# Purine-binding chemotaxis protein CheW (VC_2059) in Vibrio cholerae

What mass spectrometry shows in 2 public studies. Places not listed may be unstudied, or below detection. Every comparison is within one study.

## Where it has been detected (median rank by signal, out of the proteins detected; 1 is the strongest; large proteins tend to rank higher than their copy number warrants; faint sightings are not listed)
- cultured cells [rank 140 of 2200 (1 study)]

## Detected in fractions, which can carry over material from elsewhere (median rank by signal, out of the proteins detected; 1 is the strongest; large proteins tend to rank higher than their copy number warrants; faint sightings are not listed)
- cultured cells, membranes [rank 330 of 1700 (1 study)]

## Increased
- rpoN knockout vs wild type, in Vibrio cholerae cells: 1.4x (n=4)
- luxO knockout vs wild type, in Vibrio cholerae cells: 1.5x (n=4)
- hapR complemented vs parent strain, in Vibrio cholerae N16961 cells: 1.4x (n=4)

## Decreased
- luxO and hapR double knockout vs luxO knockout, in Vibrio cholerae cells: 2.1x (n=4)